== Rattus norvegicus 2900026A02Rik (Protein 2900026A02Rik) [A0A0G2JZ88] ==

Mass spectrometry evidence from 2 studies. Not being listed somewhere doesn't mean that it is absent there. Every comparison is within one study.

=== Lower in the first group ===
• 3 days of differentiation vs undifferentiated myoblasts, in membrane-enriched fraction of rat L6 myoblast cell line differentiated into myotubes: 1.5x (n=3)
• 7-day myotubes vs undifferentiated myoblasts, in membrane-enriched fraction of rat L6 myoblast cell line differentiated into myotubes: 3x (n=3)

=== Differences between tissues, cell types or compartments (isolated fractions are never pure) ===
• synaptic vesicle fraction vs synaptosome fraction, in Rattus norvegicus brain: 6.7x higher (n=3)